== nrdc (Nardilysin convertase), Xenopus tropicalis ==

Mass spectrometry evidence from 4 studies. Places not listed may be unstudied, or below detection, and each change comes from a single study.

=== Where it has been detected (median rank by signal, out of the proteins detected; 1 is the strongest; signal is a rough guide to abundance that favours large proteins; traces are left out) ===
back skin — #18 of 2100 (1 study)
toe tip with claw — #53 of 2100 (1 study)
toe tip — #56 of 2300 (1 study)
embryo — #240 of 1900 (1 study)
stratum corneum — #120 of 290 (1 study)

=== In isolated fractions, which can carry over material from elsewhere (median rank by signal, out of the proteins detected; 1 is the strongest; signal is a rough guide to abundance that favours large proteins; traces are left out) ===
skin, stratum corneum — #15 of 1200 (1 study)

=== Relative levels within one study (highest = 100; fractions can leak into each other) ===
back skin 100, toe tip with claw 26, toe tip 20

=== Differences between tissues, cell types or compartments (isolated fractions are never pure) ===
Xenopus tropicalis | clawless outer toe tips vs back skin | 4.8-fold lower (n=3)
Xenopus tropicalis | clawed inner toe tips vs back skin | 4.2-fold lower (n=3)